## LOC100285183 Subtilisin-like protease in Zea mays

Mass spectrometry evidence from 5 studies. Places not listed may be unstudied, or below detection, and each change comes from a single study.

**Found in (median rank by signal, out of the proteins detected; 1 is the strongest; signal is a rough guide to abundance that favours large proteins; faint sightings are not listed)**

- root: rank 440 of 980 (2 studies, 330 to 540)
- root (Zea mays with Herbaspirillum seropedicae): rank 520 of 1000 (1 study)
- leaf: rank 640 of 1500 (1 study)

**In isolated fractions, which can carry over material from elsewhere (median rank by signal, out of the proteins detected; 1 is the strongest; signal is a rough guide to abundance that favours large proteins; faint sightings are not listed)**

- root apoplast, apoplastic fluid: rank 28 of 1200 (1 study)

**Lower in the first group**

- RuBisCO-depleted leaf extracts of maize inbred B73 | drought (10 days) vs well-watered, in inbred B73 | 3.8× (n=3)
- leaves of popcorn maize seedlings of the osmotic-tolerant inbred line 1824-2 | PEG osmotic stress vs control in tolerant line | 2.6× (n=3)
- leaves of popcorn maize seedlings of the osmotic-sensitive inbred line 1877-3 | PEG osmotic stress vs control in sensitive line | 7.9× (n=3)